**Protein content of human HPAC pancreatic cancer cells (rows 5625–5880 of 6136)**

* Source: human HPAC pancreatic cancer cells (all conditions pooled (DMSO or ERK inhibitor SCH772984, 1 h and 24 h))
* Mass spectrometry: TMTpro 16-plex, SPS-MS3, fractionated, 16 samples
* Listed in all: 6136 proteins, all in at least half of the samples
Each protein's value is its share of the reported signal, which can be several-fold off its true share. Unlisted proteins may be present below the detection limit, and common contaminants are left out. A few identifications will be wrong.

rank	gene	accession	protein	amount (ppm)
5625	FHIP1A	Q05DH4	FHF complex subunit HOOK-interacting protein 1A	3.2
5626	C1orf50	Q9BV19	Uncharacterized protein C1orf50	3.2
5627	MED19	A0JLT2	Mediator of RNA polymerase II transcription subunit 19	3.2
5628	DTD2	Q96FN9	D-aminoacyl-tRNA deacylase 2	3.2
5629	SRD5A3	Q9H8P0	Polyprenal reductase	3.2
5630	KANSL2	Q9H9L4	KAT8 regulatory NSL complex subunit 2	3.2
5631	C18orf21	Q32NC0	UPF0711 protein C18orf21	3.2
5632	HEMK2	Q9Y5N5	Methyltransferase HEMK2	3.2
5633	ZCRB1	Q8TBF4	Zinc finger CCHC-type and RNA-binding motif-containing protein 1	3.2
5634	SPAG17	Q6Q759	Sperm-associated antigen 17	3.2
5635	STARD7	Q9NQZ5	StAR-related lipid transfer protein 7, mitochondrial	3.2
5636	OSMR	Q99650	Oncostatin-M-specific receptor subunit beta	3.1
5637	REPS2	Q8NFH8	RalBP1-associated Eps domain-containing protein 2	3.1
5638	RBIS	Q8N0T1	Ribosomal biogenesis factor	3.1
5639	ZBTB1	Q9Y2K1	Zinc finger and BTB domain-containing protein 1	3.1
5640	GNPTG	Q9UJJ9	N-acetylglucosamine-1-phosphotransferase subunit gamma	3.1
5641	LONP2	Q86WA8	Lon protease homolog 2, peroxisomal	3.1
5642	NYNRIN	Q9P2P1	Protein NYNRIN	3.1
5643	GEMIN8	Q9NWZ8	Gem-associated protein 8	3.1
5644	PLEKHM1	Q9Y4G2	Pleckstrin homology domain-containing family M member 1	3.1
5645	CDK11A	Q9UQ88	Cyclin-dependent kinase 11A	3.1
5646	SYBU	Q9NX95	Syntabulin	3.1
5647	TTF1	Q15361	Transcription termination factor 1	3.1
5648	PLCE1	Q9P212	1-phosphatidylinositol 4,5-bisphosphate phosphodiesterase epsilon-1	3.1
5649	AMFR	Q9UKV5	E3 ubiquitin-protein ligase AMFR	3.1
5650	SYTL1	Q8IYJ3	Synaptotagmin-like protein 1	3.1
5651	KCTD9	Q7L273	BTB/POZ domain-containing protein KCTD9	3
5652	CHTF8	P0CG13	Chromosome transmission fidelity protein 8 homolog	3
5653	CHRAC1	Q9NRG0	Chromatin accessibility complex protein 1	3
5654	BANP	Q8N9N5	Protein BANP	3
5655	SCNM1	Q9BWG6	Sodium channel modifier 1	3
5656	VPS72	Q15906	Vacuolar protein sorting-associated protein 72 homolog	3
5657	TMC4	Q7Z404	Voltage-gated chloride channel TMC4	3
5658	RPP14	O95059	Ribonuclease P protein subunit p14	3
5659	CHMP6	Q96FZ7	Charged multivesicular body protein 6	3
5660	TMEM39A	Q9NV64	Transmembrane protein 39A	3
5661	RCOR3	Q9P2K3	REST corepressor 3	3
5662	SENP1	Q9P0U3	Sentrin-specific protease 1	2.9
5663	TOP3A	Q13472	DNA topoisomerase 3-alpha	2.9
5664	GRAMD4	Q6IC98	GRAM domain-containing protein 4	2.9
5665	LAMTOR4	Q0VGL1	Ragulator complex protein LAMTOR4	2.9
5666	KLHL7	Q8IXQ5	Kelch-like protein 7	2.9
5667	FBXO45	P0C2W1	F-box/SPRY domain-containing protein 1	2.9
5668	SLC27A1	Q6PCB7	Long-chain fatty acid transport protein 1	2.9
5669	CTU1	Q7Z7A3	Cytoplasmic tRNA 2-thiolation protein 1	2.9
5670	SEPTIN5	Q99719	Septin-5	2.9
5671	MED30	Q96HR3	Mediator of RNA polymerase II transcription subunit 30	2.9
5672	BLOC1S6	Q9UL45	Biogenesis of lysosome-related organelles complex 1 subunit 6	2.9
5673	FOXA1	P55317	Hepatocyte nuclear factor 3-alpha	2.9
5674	PHF12	Q96QT6	PHD finger protein 12	2.9
5675	JUN	P05412	Transcription factor Jun	2.9
5676	UBP1	Q9NZI7	Upstream-binding protein 1	2.9
5677	ATN1	P54259	Atrophin-1	2.9
5678	TMEM147	Q9BVK8	BOS complex subunit TMEM147	2.9
5679	TSKU	Q8WUA8	Tsukushi	2.8
5680	TMCO4	Q5TGY1	Transmembrane and coiled-coil domain-containing protein 4	2.8
5681	TMEM160	Q9NX00	Transmembrane protein 160	2.8
5682	DOLK	Q9UPQ8	Dolichol kinase	2.8
5683	KIF18A	Q8NI77	Kinesin-like protein KIF18A	2.8
5684	BLTP1	Q2LD37	Bridge-like lipid transfer protein family member 1	2.8
5685	TFDP1	Q14186	Transcription factor Dp-1	2.8
5686	NET1	Q7Z628	Neuroepithelial cell-transforming gene 1 protein	2.8
5687	PACS2	Q86VP3	Phosphofurin acidic cluster sorting protein 2	2.8
5688	ORC1	Q13415	Origin recognition complex subunit 1	2.8
5689	DTL	Q9NZJ0	Denticleless protein homolog	2.8
5690	TEX2	Q8IWB9	Testis-expressed protein 2	2.8
5691	USF1	P22415	Upstream stimulatory factor 1	2.8
5692	RNF169	Q8NCN4	E3 ubiquitin-protein ligase RNF169	2.8
5693	TAF1	P21675	Transcription initiation factor TFIID subunit 1	2.8
5694	FBXL12	Q9NXK8	F-box/LRR-repeat protein 12	2.8
5695	FREM2	Q5SZK8	FRAS1-related extracellular matrix protein 2	2.8
5696	TMEM168	Q9H0V1	Transmembrane protein 168	2.8
5697	EBAG9	O00559	Receptor-binding cancer antigen expressed on SiSo cells	2.8
5698	TSEN54	Q7Z6J9	tRNA-splicing endonuclease subunit Sen54	2.8
5699	ABL2	P42684	Tyrosine-protein kinase ABL2	2.7
5700	DPH7	Q9BTV6	Diphthine methyltransferase	2.7
5701	FCSK	Q8N0W3	L-fucose kinase	2.7
5702	TXNL4B	Q9NX01	Thioredoxin-like protein 4B	2.7
5703	USP1	O94782	Ubiquitin carboxyl-terminal hydrolase 1	2.7
5704	TK2	O00142	Thymidine kinase 2, mitochondrial	2.7
5705	FYTTD1	Q96QD9	UAP56-interacting factor	2.7
5706	REXO1	Q8N1G1	RNA exonuclease 1 homolog	2.7
5707	RNF135	Q8IUD6	E3 ubiquitin-protein ligase RNF135	2.7
5708	SIRT6	Q8N6T7	NAD-dependent protein deacylase sirtuin-6	2.7
5709	ARL13B	Q3SXY8	ADP-ribosylation factor-like protein 13B	2.7
5710	CYSRT1	A8MQ03	Cysteine-rich tail protein 1	2.7
5711	SHB	Q15464	SH2 domain-containing adapter protein B	2.7
5712	USP46	P62068	Ubiquitin carboxyl-terminal hydrolase 46	2.7
5713	APOL1	O14791	Apolipoprotein L1	2.7
5714	SCAP	Q12770	Sterol regulatory element-binding protein cleavage-activating protein	2.7
5715	METTL18	O95568	Histidine protein methyltransferase 1 homolog	2.7
5716	ALG11	Q2TAA5	GDP-Man:Man(3)GlcNAc(2)-PP-Dol alpha-1,2-mannosyltransferase	2.7
5717	SETD9	Q8NE22	SET domain-containing protein 9	2.7
5718	SFXN2	Q96NB2	Sideroflexin-2	2.7
5719	ZNF8	P17098	Zinc finger protein 8	2.7
5720	LIN37	Q96GY3	Protein lin-37 homolog	2.6
5721	NEK6	Q9HC98	Serine/threonine-protein kinase Nek6	2.6
5722	TMEM185B/TMEM185A	Q9H7F4	Transmembrane protein 185B	2.6
5723	SARAF	Q96BY9	Store-operated calcium entry-associated regulatory factor	2.6
5724	CD274	Q9NZQ7	Programmed cell death 1 ligand 1	2.6
5725	INPP5A	Q14642	Inositol polyphosphate-5-phosphatase A	2.6
5726	C1orf198	Q9H425	Uncharacterized protein C1orf198	2.6
5727	SKAP2	O75563	Src kinase-associated phosphoprotein 2	2.6
5728	DPH3	Q96FX2	Diphthamide biosynthesis protein 3	2.6
5729	ZFAND2B	Q8WV99	AN1-type zinc finger protein 2B	2.6
5730	NEB	P20929	Nebulin	2.6
5731	PRSS8	Q16651	Prostasin	2.6
5732	LRRC8D	Q7L1W4	Volume-regulated anion channel subunit LRRC8D	2.6
5733	SAP30L	Q9HAJ7	Histone deacetylase complex subunit SAP30L	2.5
5734	BOLA1	Q9Y3E2	BolA-like protein 1	2.5
5735	DEPDC5	O75140	GATOR1 complex protein DEPDC5	2.5
5736	COMMD7	Q86VX2	COMM domain-containing protein 7	2.5
5737	MAML1	Q92585	Mastermind-like protein 1	2.5
5738	MRPL18	Q9H0U6	Large ribosomal subunit protein uL18m	2.5
5739	ASB6	Q9NWX5	Ankyrin repeat and SOCS box protein 6	2.5
5740	SEPHS2	Q99611	Selenide, water dikinase 2	2.5
5741	RC3H1	Q5TC82	Roquin-1	2.5
5742	SLC25A32	Q9H2D1	Solute carrier family 25 member 32	2.5
5743	MFSD8	Q8NHS3	Major facilitator superfamily domain-containing protein 8	2.5
5744	POT1	Q9NUX5	Protection of telomeres protein 1	2.5
5745	TCTN3	Q6NUS6	Tectonic-3	2.5
5746	CACFD1	Q9UGQ2	Calcium channel flower homolog	2.5
5747	TRAPPC13	A5PLN9	Trafficking protein particle complex subunit 13	2.5
5748	SAMD4A	Q9UPU9	Protein Smaug homolog 1	2.5
5749	PKN3	Q6P5Z2	Serine/threonine-protein kinase N3	2.5
5750	PATZ1	Q9HBE1	POZ-, AT hook-, and zinc finger-containing protein 1	2.5
5751	ING4	Q9UNL4	Inhibitor of growth protein 4	2.5
5752	NDOR1	Q9UHB4	NADPH-dependent diflavin oxidoreductase 1	2.5
5753	TMEM179B	Q7Z7N9	Transmembrane protein 179B	2.5
5754	LYST	Q99698	Lysosomal-trafficking regulator	2.5
5755	SMIM19	Q96E16	Small integral membrane protein 19	2.5
5756	SUPT7L	O94864	STAGA complex 65 subunit gamma	2.5
5757	ITGB2	P05107	Integrin beta-2	2.4
5758	SASH1	O94885	SAM and SH3 domain-containing protein 1	2.4
5759	STIL	Q15468	SCL-interrupting locus protein	2.4
5760	KRTCAP3	Q53RY4	Keratinocyte-associated protein 3	2.4
5761	TEAD3	Q99594	Transcriptional enhancer factor TEF-5	2.4
5762	NMU	P48645	Neuromedin-U	2.4
5763	CDC42BPG	Q6DT37	Serine/threonine-protein kinase MRCK gamma	2.4
5764	ANAPC16	Q96DE5	Anaphase-promoting complex subunit 16	2.4
5765	ZBTB21	Q9ULJ3	Zinc finger and BTB domain-containing protein 21	2.4
5766	CRACR2A	Q9BSW2	EF-hand calcium-binding domain-containing protein 4B	2.4
5767	BCL7A	Q4VC05	B-cell CLL/lymphoma 7 protein family member A	2.4
5768	LTO1	Q8WV07	Protein LTO1 homolog	2.4
5769	TRMT10A	Q8TBZ6	tRNA methyltransferase 10 homolog A	2.4
5770	BCL2L14	Q9BZR8	Apoptosis facilitator Bcl-2-like protein 14	2.4
5771	SPINDOC	Q9BUA3	Spindlin interactor and repressor of chromatin-binding protein	2.4
5772	R3HCC1L	Q7Z5L2	Coiled-coil domain-containing protein R3HCC1L	2.4
5773	NOL12	Q9UGY1	Nucleolar protein 12	2.4
5774	MAML2	Q8IZL2	Mastermind-like protein 2	2.4
5775	AHCYL2	Q96HN2	Adenosylhomocysteinase 3	2.4
5776	POSTN	Q15063	Periostin	2.4
5777	TFPT	P0C1Z6	TCF3 fusion partner	2.4
5778	PGAP4	Q9BRR3	GPI-N-acetylgalactosamine transferase PGAP4	2.4
5779	ZNF277	Q9NRM2	Zinc finger protein 277	2.4
5780	PIGN	O95427	GPI ethanolamine phosphate transferase 1	2.4
5781	ETV3	P41162	ETS translocation variant 3	2.4
5782	HSP90AA4P	Q58FG1	Putative heat shock protein HSP 90-alpha A4	2.4
5783	RGS19	P49795	Regulator of G-protein signaling 19	2.4
5784	EHF	Q9NZC4	ETS homologous factor	2.4
5785	LZTS2	Q9BRK4	Leucine zipper putative tumor suppressor 2	2.4
5786	FAM241A	Q8N8J7	Uncharacterized protein FAM241A	2.4
5787	PTTG1	O95997	Securin	2.3
5788	ATP11B	Q9Y2G3	Phospholipid-transporting ATPase IF	2.3
5789	SPATA33	Q96N06	Spermatogenesis-associated protein 33	2.3
5790	POLG2	Q9UHN1	DNA polymerase subunit gamma-2	2.3
5791	ERG28	Q9UKR5	Ergosterol biosynthetic protein 28 homolog	2.3
5792	ITFG2	Q969R8	KICSTOR complex protein ITFG2	2.3
5793	AMMECR1	Q9Y4X0	Nuclear protein AMMECR1	2.3
5794	SAC3D1	A6NKF1	SAC3 domain-containing protein 1	2.3
5795	SP140L	Q9H930	Nuclear body protein SP140-like protein	2.3
5796	CDK14	O94921	Cyclin-dependent kinase 14	2.3
5797	ZBTB2	Q8N680	Zinc finger and BTB domain-containing protein 2	2.3
5798	CDCA7L	Q96GN5	Cell division cycle-associated 7-like protein	2.3
5799	FBXO30	Q8TB52	F-box only protein 30	2.3
5800	CDON	Q4KMG0	Cell adhesion molecule-related/down-regulated by oncogenes	2.3
5801	JMJD7	P0C870	Bifunctional peptidase and (3S)-lysyl hydroxylase JMJD7	2.3
5802	VSIG2	Q96IQ7	V-set and immunoglobulin domain-containing protein 2	2.3
5803	WDR19	Q8NEZ3	WD repeat-containing protein 19	2.2
5804	RNF4	P78317	E3 ubiquitin-protein ligase RNF4	2.2
5805	IDUA	P35475	Alpha-L-iduronidase	2.2
5806	RAB24	Q969Q5	Ras-related protein Rab-24	2.2
5807	C2orf76	Q3KRA6	UPF0538 protein C2orf76	2.2
5808	METTL17	Q9H7H0	Ribosome assembly protein METTL17, mitochondrial	2.2
5809	VPS37C	A5D8V6	Vacuolar protein sorting-associated protein 37C	2.2
5810	VHL	P40337	von Hippel-Lindau disease tumor suppressor	2.2
5811	MAD2L1BP	Q15013	MAD2L1-binding protein	2.2
5812	TNIP2	Q8NFZ5	TNFAIP3-interacting protein 2	2.2
5813	RASAL1	O95294	RasGAP-activating-like protein 1	2.2
5814	MGRN1	O60291	E3 ubiquitin-protein ligase MGRN1	2.2
5815	PCBP4	P57723	Poly(rC)-binding protein 4	2.2
5816	SLC9B2	Q86UD5	Sodium/hydrogen exchanger 9B2	2.2
5817	P4HTM	Q9NXG6	Transmembrane prolyl 4-hydroxylase	2.2
5818	TRUB2	O95900	Pseudouridylate synthase TRUB2, mitochondrial	2.2
5819	SFXN5	Q8TD22	Sideroflexin-5	2.2
5820	VLDLR	P98155	Very low-density lipoprotein receptor	2.2
5821	FOXJ2	Q9P0K8	Forkhead box protein J2	2.2
5822	TIMM10B	Q9Y5J6	Mitochondrial import inner membrane translocase subunit Tim10 B	2.2
5823	SKA2	Q8WVK7	Spindle and kinetochore-associated protein 2	2.2
5824	RBM45	Q8IUH3	RNA-binding protein 45	2.1
5825	HPS1	Q92902	BLOC-3 complex member HPS1	2.1
5826	CYBC1	Q9BQA9	Cytochrome b-245 chaperone 1	2.1
5827	TUBE1	Q9UJT0	Tubulin epsilon chain	2.1
5828	CCDC85B	Q15834	Coiled-coil domain-containing protein 85B	2.1
5829	CENPN	Q96H22	Centromere protein N	2.1
5830	SH2D3A	Q9BRG2	SH2 domain-containing protein 3A	2.1
5831	LIMK2	P53671	LIM domain kinase 2	2.1
5832	CHST14	Q8NCH0	Carbohydrate sulfotransferase 14	2.1
5833	ZFP36L2	P47974	mRNA decay activator protein ZFP36L2	2.1
5834	COMMD5	Q9GZQ3	COMM domain-containing protein 5	2.1
5835	NR2F2	P24468	COUP transcription factor 2	2.1
5836	DOT1L	Q8TEK3	Histone-lysine N-methyltransferase, H3 lysine-79 specific	2.1
5837	SFT2D2	O95562	Vesicle transport protein SFT2B	2.1
5838	SIGIRR	Q6IA17	Single Ig IL-1-related receptor	2.1
5839	RLF	Q13129	Zinc finger protein Rlf	2.1
5840	KDF1	Q8NAX2	Keratinocyte differentiation factor 1	2.1
5841	NISCH	Q9Y2I1	Nischarin	2
5842	SLC52A2	Q9HAB3	Solute carrier family 52, riboflavin transporter, member 2	2
5843	AFF1	P51825	AF4/FMR2 family member 1	2
5844	SNUPN	O95149	Snurportin-1	2
5845	SECISBP2L	Q93073	Selenocysteine insertion sequence-binding protein 2-like	2
5846	UBTD1	Q9HAC8	Ubiquitin domain-containing protein 1	2
5847	HRH1	P35367	Histamine H1 receptor	2
5848	LRIF1	Q5T3J3	Ligand-dependent nuclear receptor-interacting factor 1	2
5849	AGA	P20933	N(4)-(beta-N-acetylglucosaminyl)-L-asparaginase	2
5850	TTC9	Q92623	Tetratricopeptide repeat protein 9A	2
5851	MON1B	Q7L1V2	Vacuolar fusion protein MON1 homolog B	2
5852	INO80B	Q9C086	INO80 complex subunit B	2
5853	KAT5	Q92993	Histone acetyltransferase KAT5	2
5854	DHX58	Q96C10	ATP-dependent RNA helicase DHX58	2
5855	PEAK1	Q9H792	Inactive tyrosine-protein kinase PEAK1	2
5856	ATG101	Q9BSB4	Autophagy-related protein 101	1.9
5857	NTN3/NTN1	O00634	Netrin-3	1.9
5858	R3HDM2	Q9Y2K5	R3H domain-containing protein 2	1.9
5859	CAPN8	A6NHC0	Calpain-8	1.9
5860	PLXNA2/PLXNA4	O75051	Plexin-A2	1.9
5861	ORAI1	Q96D31	Calcium release-activated calcium channel protein 1	1.9
5862	PRDM10	Q9NQV6	PR domain zinc finger protein 10	1.9
5863	TIGD2	Q4W5G0	Tigger transposable element-derived protein 2	1.9
5864	B4GALT5	O43286	Beta-1,4-galactosyltransferase 5	1.9
5865	SPNS2	Q8IVW8	Sphingosine-1-phosphate transporter SPNS2	1.9
5866	TMCO6	Q96DC7	Transmembrane and coiled-coil domain-containing protein 6	1.9
5867	SAMD12	Q8N8I0	Sterile alpha motif domain-containing protein 12	1.9
5868	PPP3CB	P16298	Serine/threonine-protein phosphatase 2B catalytic subunit beta isoform	1.9
5869	KHK	P50053	Ketohexokinase	1.9
5870	TMEM141	Q96I45	Transmembrane protein 141	1.9
5871	CSNK1G3	Q9Y6M4	Casein kinase I isoform gamma-3	1.9
5872	KPTN	Q9Y664	KICSTOR complex protein kaptin	1.8
5873	ERN2	Q76MJ5	Serine/threonine-protein kinase/endoribonuclease IRE2	1.8
5874	PAAT	Q9H8K7	ATPase PAAT	1.8
5875	PYGM	P11217	Glycogen phosphorylase, muscle form	1.8
5876	PLEKHB2	Q96CS7	Pleckstrin homology domain-containing family B member 2	1.8
5877	LIAS	O43766	Lipoyl synthase, mitochondrial	1.8
5878	TNK2	Q07912	Activated CDC42 kinase 1	1.8
5879	VPS13B	Q7Z7G8	Intermembrane lipid transfer protein VPS13B	1.8
5880	MAP2K5	Q13163	Dual specificity mitogen-activated protein kinase kinase 5	1.8